**ppiA – Peptidyl-prolyl cis-trans isomerase, Pseudomonas putida**

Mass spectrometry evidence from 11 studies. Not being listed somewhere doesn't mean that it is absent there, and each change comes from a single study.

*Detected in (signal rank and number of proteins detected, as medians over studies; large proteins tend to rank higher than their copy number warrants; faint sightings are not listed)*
• cultured cells; rank 850 of 2100 (11 studies, middle half 730 to 910)

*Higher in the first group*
• CRISPRi of PP_0812, PP_0815 vs control strain [Pseudomonas putida KT2440 isoprenol-producing CRISPRi strains]: 2.2x (n=3)
• CRISPRi of PP_0812, PP_4189 vs control strain [Pseudomonas putida KT2440 isoprenol-producing CRISPRi strains]: 2.1x (n=3)
• CRISPRi of PP_0813, PP_0814 vs control strain [Pseudomonas putida KT2440 isoprenol-producing CRISPRi strains]: 1.8x (n=3)

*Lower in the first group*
• p-coumarate added to D-alanine and L-malate vs D-alanine and L-malate alone [engineered Pseudomonas putida KT2440 strain grown in M9 minimal medium]: 1.9x (n=3)
• 48 h vs 8 h in deepwell plates [Pseudomonas putida KT2440 engineered strain 2595]: 2.4x (n=3)
• 0.5 uM PQQ vs DMSO, start-phase culture [Pseudomonas putida KT2440 cells]: 1.7x (n=4)
• 50 uM PQQ vs DMSO, start-phase culture [Pseudomonas putida KT2440 cells]: 1.9x (n=4)